Title: Glycine max C6SXA1 – CS domain-containing protein

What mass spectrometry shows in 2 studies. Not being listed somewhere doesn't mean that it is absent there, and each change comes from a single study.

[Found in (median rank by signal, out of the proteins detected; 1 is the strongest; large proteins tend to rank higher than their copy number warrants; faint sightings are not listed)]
root: no. 2400 of 5500 (1 study)
radicle: no. 2000 of 3100 (1 study)

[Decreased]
flooding (2 days) vs non-flooded, in wild type [roots including hypocotyl of 4-day-old soybean seedlings, cultivar Enrei]: 2.3× (n=3)